**Protein content of mouse brain pooled from Peli1 knockout and control animals (1 to 224 of 5378)**

Whole brains from mice lacking Peli1 and from control mice were labelled with tandem mass tags and measured together, and this page combines all of them into a single brain profile. Peli1 encodes Pellino-1, an E3 ubiquitin ligase that acts in Toll-like and interleukin-1 receptor signalling and is expressed in microglia. The dataset was reanalysed to test new software for isobaric quantification.

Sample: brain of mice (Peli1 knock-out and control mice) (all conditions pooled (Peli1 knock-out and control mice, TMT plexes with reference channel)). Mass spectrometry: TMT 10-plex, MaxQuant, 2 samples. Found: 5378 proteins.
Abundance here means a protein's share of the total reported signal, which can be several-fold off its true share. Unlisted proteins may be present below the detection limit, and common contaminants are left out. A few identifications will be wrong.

Tuba1a Tubulin alpha-1A chain [P68369]: 4.5%
Actg1/Actb Actin, cytoplasmic 2 [P63260]: 2.8%
Cltc Clathrin heavy chain 1 [Q68FD5]: 1.6%
Tubb3 Tubulin beta-3 chain [Q9ERD7]: 1.5%
Ckb Creatine kinase B-type [Q04447]: 1.3%
Atp5f1a ATP synthase F(1) complex subunit alpha, mitochondrial [Q03265]: 1.3%
Sptan1 Spectrin alpha chain, non-erythrocytic 1 [P16546]: 1.2%
Atp1a2 Sodium/potassium-transporting ATPase subunit alpha-2 [Q6PIE5]: 1%
Gapdh Glyceraldehyde-3-phosphate dehydrogenase [P16858]: 0.95%
Hspa8 Heat shock cognate 71 kDa protein [P63017]: 0.93%
Tubb4b Tubulin beta-4B chain [P68372]: 0.93%
Atp5f1b ATP synthase F(1) complex catalytic subunit beta, mitochondrial [P56480]: 0.9%
Dpysl2 Dihydropyrimidinase-related protein 2 [O08553]: 0.9%
Eno1 Alpha-enolase [P17182]: 0.89%
Ywhae 14-3-3 protein epsilon [P62259]: 0.88%
Pkm Pyruvate kinase PKM [P52480]: 0.88%
Slc25a4 ADP/ATP translocase 1 [P48962]: 0.85%
Atp1a3 Sodium/potassium-transporting ATPase subunit alpha-3 [Q6PIC6]: 0.85%
Mdh2 Malate dehydrogenase, mitochondrial [P08249]: 0.81%
Stxbp1 Syntaxin-binding protein 1 [O08599]: 0.81%
Plp1 Myelin proteolipid protein [P60202]: 0.76%
Aldoa Fructose-bisphosphate aldolase A [P05064]: 0.74%
Camk2a Calcium/calmodulin-dependent protein kinase type II subunit alpha [P11798]: 0.66%
Cnp 2',3'-cyclic-nucleotide 3'-phosphodiesterase [P16330]: 0.66%
Sptbn1 Spectrin beta chain, non-erythrocytic 1 [Q62261]: 0.65%
Ywhaz 14-3-3 protein zeta/delta [P63101]: 0.62%
Ppia Peptidyl-prolyl cis-trans isomerase A [P17742]: 0.62%
Calm3/Calm2/Calm1/… Calmodulin-3 [P0DP28]: 0.59%
Tuba4a Tubulin alpha-4A chain [P68368]: 0.55%
Mbp Myelin basic protein [P04370]: 0.53%
Dnm1 Dynamin-1 [P39053]: 0.52%
Aco2 Aconitate hydratase, mitochondrial [Q99KI0]: 0.52%
Eno2 Gamma-enolase [P17183]: 0.51%
Atp1b1 Sodium/potassium-transporting ATPase subunit beta-1 [P14094]: 0.51%
Nsf Vesicle-fusing ATPase [P46460]: 0.49%
Atp6v1a V-type proton ATPase catalytic subunit A [P50516]: 0.48%
Vdac1 Non-selective voltage-gated ion channel VDAC1 [Q60932]: 0.48%
Got2 Aspartate aminotransferase, mitochondrial [P05202]: 0.48%
Hsp90aa1 Heat shock protein HSP 90-alpha [P07901]: 0.46%
Hk1 Hexokinase-1 [P17710]: 0.45%
Camk2b Calcium/calmodulin-dependent protein kinase type II subunit beta [P28652]: 0.44%
Syn1 Synapsin-1 [O88935]: 0.44%
Slc1a2 Excitatory amino acid transporter 2 [P43006]: 0.41%
Mdh1 Malate dehydrogenase, cytoplasmic [P14152]: 0.39%
Gnao1 Guanine nucleotide-binding protein G(o) subunit alpha [P18872]: 0.39%
Dync1h1 Cytoplasmic dynein 1 heavy chain 1 [Q9JHU4]: 0.39%
Gnb1 Guanine nucleotide-binding protein G(I)/G(S)/G(T) subunit beta-1 [P62874]: 0.37%
Pgk1 Phosphoglycerate kinase 1 [P09411]: 0.37%
H4c1 Histone H4 [P62806]: 0.34%
Tpi1 Triosephosphate isomerase [P17751]: 0.34%
Hsp90ab1 Heat shock protein HSP 90-beta [P11499]: 0.32%
Hspd1 60 kDa heat shock protein, mitochondrial [P63038]: 0.32%
Cs Citrate synthase, mitochondrial [Q9CZU6]: 0.32%
Cfl1 Cofilin-1 [P18760]: 0.32%
Glul Glutamine synthetase [P15105]: 0.31%
Ap2a1 AP-2 complex subunit alpha-1 [P17426]: 0.3%
Nefm Neurofilament medium polypeptide [P08553]: 0.3%
Ppp3ca Protein phosphatase 3 catalytic subunit alpha [P63328]: 0.29%
Syt1 Synaptotagmin-1 [P46096]: 0.29%
Ap2b1 AP-2 complex subunit beta [Q9DBG3]: 0.27%
Tubb2a Tubulin beta-2A chain [Q7TMM9]: 0.27%
Atp1a1 Sodium/potassium-transporting ATPase subunit alpha-1 [Q8VDN2]: 0.27%
Actn1 Alpha-actinin-1 [Q7TPR4]: 0.26%
Gpm6a Neuronal membrane glycoprotein M6-a [P35802]: 0.25%
Slc25a3 Solute carrier family 25 member 3 [Q8VEM8]: 0.25%
Eef1a1 Elongation factor 1-alpha 1 [P10126]: 0.25%
Syn2 Synapsin-2 [Q64332]: 0.25%
Nefl Neurofilament light polypeptide [P08551]: 0.24%
Gdi1 Rab GDP dissociation inhibitor alpha [P50396]: 0.24%
Got1 Aspartate aminotransferase, cytoplasmic [P05201]: 0.24%
Actc1/Acta2/Actg2/… Actin, alpha cardiac muscle 1 [P68033]: 0.24%
Vsnl1 Visinin-like protein 1 [P62761]: 0.23%
Atp6v0a1 V-type proton ATPase 116 kDa subunit a 1 [Q9Z1G4]: 0.23%
Pacsin1 Protein kinase C and casein kinase substrate in neurons protein 1 [Q61644]: 0.23%
Gstm1 Glutathione S-transferase Mu 1 [P10649]: 0.23%
Ina Alpha-internexin [P46660]: 0.23%
Ldhb L-lactate dehydrogenase B chain [P16125]: 0.22%
Stx1b Syntaxin-1B [P61264]: 0.22%
Gpi Glucose-6-phosphate isomerase [P06745]: 0.22%
Tubb4a Tubulin beta-4A chain [Q9D6F9]: 0.22%
Map1a Microtubule-associated protein 1A [Q9QYR6]: 0.22%
Cycs Cytochrome c, somatic [P62897]: 0.21%
Tppp Tubulin polymerization-promoting protein [Q7TQD2]: 0.21%
Hist1h2bp/H2bc12/H2bc4/… Histone H2B type 1-P [Q8CGP2]: 0.2%
Map2 Microtubule-associated protein 2 [P20357]: 0.2%
Basp1 Brain acid soluble protein 1 [Q91XV3]: 0.2%
Atp6v1b2 V-type proton ATPase subunit B, brain isoform [P62814]: 0.2%
Vcp Transitional endoplasmic reticulum ATPase [Q01853]: 0.2%
Syp Synaptophysin [Q62277]: 0.19%
Slc25a5 ADP/ATP translocase 2 [P51881]: 0.19%
H3c2 Histone H3.2 [P84228]: 0.19%
Rab3a Ras-related protein Rab-3A [P63011]: 0.19%
Pygb Glycogen phosphorylase, brain form [Q8CI94]: 0.18%
Nme1 Nucleoside diphosphate kinase A [P15532]: 0.18%
Vdac2 Non-selective voltage-gated ion channel VDAC2 [Q60930]: 0.18%
Glud1 Glutamate dehydrogenase 1, mitochondrial [P26443]: 0.18%
Atp6v0d1 V-type proton ATPase subunit d 1 [P51863]: 0.18%
Prdx5 Peroxiredoxin-5, mitochondrial [P99029]: 0.18%
Ckmt1 Creatine kinase U-type, mitochondrial [P30275]: 0.18%
Aldoc Fructose-bisphosphate aldolase C [P05063]: 0.18%
Atp2b2 Plasma membrane calcium-transporting ATPase 2 [Q9R0K7]: 0.17%
Plec Plectin [Q9QXS1]: 0.17%
Abat 4-aminobutyrate aminotransferase, mitochondrial [P61922]: 0.17%
Uba1 Ubiquitin-like modifier-activating enzyme 1 [Q02053]: 0.17%
Septin7 Septin-7 [O55131]: 0.17%
Sh3gl2 Endophilin-A1 [Q62420]: 0.17%
Atp2a2 Sarcoplasmic/endoplasmic reticulum calcium ATPase 2 [O55143]: 0.17%
Pebp1 Phosphatidylethanolamine-binding protein 1 [P70296]: 0.17%
Tnr Tenascin-R [Q8BYI9]: 0.17%
Cntn1 Contactin-1 [P12960]: 0.16%
Atp5po ATP synthase peripheral stalk subunit OSCP, mitochondrial [Q9DB20]: 0.16%
Tuba1b Tubulin alpha-1B chain [P05213]: 0.16%
Atp6v1e1 V-type proton ATPase subunit E 1 [P50518]: 0.16%
Ap2m1 AP-2 complex subunit mu [P84091]: 0.16%
Prdx2 Peroxiredoxin-2 [Q61171]: 0.15%
Slc25a12 Electrogenic aspartate/glutamate antiporter SLC25A12, mitochondrial [Q8BH59]: 0.15%
Ldha L-lactate dehydrogenase A chain [P06151]: 0.15%
Atp2b1 Plasma membrane calcium-transporting ATPase 1 [G5E829]: 0.15%
Snap91 Clathrin coat assembly protein AP180 [Q61548]: 0.15%
Mtco2 Cytochrome c oxidase subunit 2 [P00405]: 0.15%
Snca Alpha-synuclein [O55042]: 0.15%
Gdi2 Rab GDP dissociation inhibitor beta [Q61598]: 0.15%
Ncam1 Neural cell adhesion molecule 1 [P13595]: 0.14%
Rtn1 Reticulon-1 [Q8K0T0]: 0.14%
Ppp2r1a Serine/threonine-protein phosphatase 2A 65 kDa regulatory subunit A alpha isoform [Q76MZ3]: 0.14%
Cox4i1 Cytochrome c oxidase subunit 4 isoform 1, mitochondrial [P19783]: 0.14%
Ndufs1 NADH-ubiquinone oxidoreductase 75 kDa subunit, mitochondrial [Q91VD9]: 0.14%
Atp6v1c1 V-type proton ATPase subunit C 1 [Q9Z1G3]: 0.14%
Septin5 Septin-5 [Q9Z2Q6]: 0.14%
Uqcrc2 Cytochrome b-c1 complex subunit 2, mitochondrial [Q9DB77]: 0.14%
Pdha1 Pyruvate dehydrogenase E1 component subunit alpha, somatic form, mitochondrial [P35486]: 0.14%
Idh3a Isocitrate dehydrogenase [NAD] subunit alpha, mitochondrial [Q9D6R2]: 0.14%
H2ax Histone H2AX [P27661]: 0.14%
Prdx6 Peroxiredoxin-6 [O08709]: 0.14%
Napb Beta-soluble NSF attachment protein [P28663]: 0.14%
Ank2 Ankyrin-2 [Q8C8R3]: 0.14%
Crmp1 Dihydropyrimidinase-related protein 1 [P97427]: 0.14%
Ncdn Neurochondrin [Q9Z0E0]: 0.14%
Pgam1 Phosphoglycerate mutase 1 [Q9DBJ1]: 0.13%
Pdhb Pyruvate dehydrogenase E1 component subunit beta, mitochondrial [Q9D051]: 0.13%
Uchl1 Ubiquitin carboxyl-terminal hydrolase isozyme L1 [Q9R0P9]: 0.13%
Eef2 Elongation factor 2 [P58252]: 0.13%
Map1b Microtubule-associated protein 1B [P14873]: 0.13%
Tubb5 Tubulin beta-5 chain [P99024]: 0.13%
Myh10 Myosin-10 [Q61879]: 0.13%
Hnrnpa2b1 Heterogeneous nuclear ribonucleoproteins A2/B1 [O88569]: 0.13%
Dld Dihydrolipoyl dehydrogenase, mitochondrial [O08749]: 0.13%
Uqcrc1 Cytochrome b-c1 complex subunit 1, mitochondrial [Q9CZ13]: 0.12%
Ap2a2 AP-2 complex subunit alpha-2 [P17427]: 0.12%
Sucla2 Succinate--CoA ligase [ADP-forming] subunit beta, mitochondrial [Q9Z2I9]: 0.12%
Slc1a3 Excitatory amino acid transporter 1 [P56564]: 0.12%
Ywhag 14-3-3 protein gamma [P61982]: 0.12%
Hpca Neuron-specific calcium-binding protein hippocalcin [P84075]: 0.12%
Arf5 ADP-ribosylation factor 5 [P84084]: 0.12%
Ca2 Carbonic anhydrase 2 [P00920]: 0.12%
Amph Amphiphysin [Q7TQF7]: 0.12%
Gnb2 Guanine nucleotide-binding protein G(I)/G(S)/G(T) subunit beta-2 [P62880]: 0.11%
Cox5a Cytochrome c oxidase subunit 5A, mitochondrial [P12787]: 0.11%
Atp6v1h V-type proton ATPase subunit H [Q8BVE3]: 0.11%
Vdac3 Non-selective voltage-gated ion channel VDAC3 [Q60931]: 0.11%
Myo5a Unconventional myosin-Va [Q99104]: 0.11%
Atp5pd ATP synthase peripheral stalk subunit d, mitochondrial [Q9DCX2]: 0.11%
Pfkm ATP-dependent 6-phosphofructokinase, muscle type [P47857]: 0.11%
Mapk1 Mitogen-activated protein kinase 1 [P63085]: 0.11%
Gfap Glial fibrillary acidic protein [P03995]: 0.11%
Ywhaq 14-3-3 protein theta [P68254]: 0.11%
Eef1a2 Elongation factor 1-alpha 2 [P62631]: 0.11%
Hspe1 10 kDa heat shock protein, mitochondrial [Q64433]: 0.11%
Cox6c Cytochrome c oxidase subunit 6C [Q9CPQ1]: 0.11%
Immt MICOS complex subunit Mic60 [Q8CAQ8]: 0.11%
Ndufa4 Cytochrome c oxidase subunit NDUFA4 [Q62425]: 0.11%
Fscn1 Fascin [Q61553]: 0.11%
Dlat Dihydrolipoyllysine-residue acetyltransferase component of pyruvate dehydrogenase complex, mitochondrial [Q8BMF4]: 0.1%
Atp5f1c ATP synthase F(1) complex subunit gamma, mitochondrial [Q91VR2]: 0.1%
Oxct1 Succinyl-CoA:3-ketoacid coenzyme A transferase 1, mitochondrial [Q9D0K2]: 0.1%
Rps27a/Uba52/Ubb/… Ubiquitin-ribosomal protein eS31 fusion protein [P62983]: 0.1%
Pfkp ATP-dependent 6-phosphofructokinase, platelet type [Q9WUA3]: 0.1%
Ogdh 2-oxoglutarate dehydrogenase complex component E1 [Q60597]: 0.1%
Epb41l3 Band 4.1-like protein 3 [Q9WV92]: 0.1%
Cadps Calcium-dependent secretion activator 1 [Q80TJ1]: 0.1%
Mical3 [F-actin]-monooxygenase MICAL3 [Q8CJ19]: 0.1%
Stx1a Syntaxin-1A [O35526]: 0.099%
Synj1 Synaptojanin-1 [Q8CHC4]: 0.098%
Hspa4 Heat shock 70 kDa protein 4 [Q61316]: 0.098%
Dnm1l Dynamin-1-like protein [Q8K1M6]: 0.098%
Prdx1 Peroxiredoxin-1 [P35700]: 0.098%
Tkt Transketolase [P40142]: 0.098%
Uqcrfs1 Cytochrome b-c1 complex subunit Rieske, mitochondrial [Q9CR68]: 0.095%
Clta Clathrin light chain A [O08585]: 0.094%
Thy1 Thy-1 membrane glycoprotein [P01831]: 0.093%
Pdia3 Protein disulfide-isomerase A3 [P27773]: 0.092%
Cox6b1 Cytochrome c oxidase subunit 6B1 [P56391]: 0.092%
Rab1a Ras-related protein Rab-1A [P62821]: 0.089%
Cyfip2 Cytoplasmic FMR1-interacting protein 2 [Q5SQX6]: 0.088%
Gstm5 Glutathione S-transferase Mu 5 [P48774]: 0.087%
Septin11 Septin-11 [Q8C1B7]: 0.086%
Arf1 ADP-ribosylation factor 1 [P84078]: 0.085%
Sod2 Superoxide dismutase [Mn], mitochondrial [P09671]: 0.085%
Acat1 Acetyl-CoA acetyltransferase, mitochondrial [Q8QZT1]: 0.085%
Opa1 Dynamin-like GTPase OPA1, mitochondrial [P58281]: 0.084%
Tpm1 Tropomyosin alpha-1 chain [P58771]: 0.083%
Nckap1 Nck-associated protein 1 [P28660]: 0.083%
Hspa12a Heat shock 70 kDa protein 12A [Q8K0U4]: 0.082%
Gpd2 Glycerol-3-phosphate dehydrogenase, mitochondrial [Q64521]: 0.082%
Cand1 Cullin-associated NEDD8-dissociated protein 1 [Q6ZQ38]: 0.081%
Gls Glutaminase kidney isoform, mitochondrial [D3Z7P3]: 0.081%
Add2 Beta-adducin [Q9QYB8]: 0.08%
Ywhab 14-3-3 protein beta/alpha [Q9CQV8]: 0.08%
Slc12a5 Solute carrier family 12 member 5 [Q91V14]: 0.079%
Atp5pb ATP synthase peripheral stalk subunit b, mitochondrial [Q9CQQ7]: 0.078%
Hspa9 Stress-70 protein, mitochondrial [P38647]: 0.078%
Sirt2 NAD-dependent protein deacetylase sirtuin-2 [Q8VDQ8]: 0.078%
Pfn1 Profilin-1 [P62962]: 0.078%
Prkcg Protein kinase C gamma type [P63318]: 0.077%
Plcb1 1-phosphatidylinositol 4,5-bisphosphate phosphodiesterase beta-1 [Q9Z1B3]: 0.077%
Map6 Microtubule-associated protein 6 [Q7TSJ2]: 0.077%
Tufm Elongation factor Tu, mitochondrial [Q8BFR5]: 0.076%
Ppp1ca Serine/threonine-protein phosphatase PP1-alpha catalytic subunit [P62137]: 0.076%
Septin3 Neuronal-specific septin-3 [Q9Z1S5]: 0.076%
Dlg4 Disks large homolog 4 [Q62108]: 0.076%
Bin1 Myc box-dependent-interacting protein 1 [O08539]: 0.074%
Wdr1 WD repeat-containing protein 1 [O88342]: 0.074%
Gda Guanine deaminase [Q9R111]: 0.073%
Tagln3 Transgelin-3 [Q9R1Q8]: 0.073%

Cytoskeletal proteins (tubulins, actin, spectrins), glycolytic enzymes and mitochondrial ATP synthase subunits lead the list. Synaptic and neuronal proteins such as Stxbp1, synapsin-1, CaMKII alpha, dynamin-1 and the neuronal Na/K-ATPase alpha-3 subunit sit near the top, alongside myelin proteins (Plp1, Mbp, Cnp) and the astrocytic alpha-2 subunit and glutamate transporter Slc1a2. Values are each protein's percentage share of the summed intensity, not absolute amounts.